Cytochrome c, putative (PF3D7_1311700), Plasmodium falciparum

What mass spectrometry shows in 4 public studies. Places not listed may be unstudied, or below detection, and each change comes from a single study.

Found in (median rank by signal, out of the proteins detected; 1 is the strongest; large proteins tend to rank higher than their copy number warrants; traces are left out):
asexual blood stage (Plasmodium falciparum with Homo sapiens); no. 1400 of 5900 (1 study)
stage V gametocytes; no. 1200 of 2300 (1 study)
cultured cells; no. 2300 of 3800 (2 studies)
gametocytes; no. 2900 of 4300 (1 study)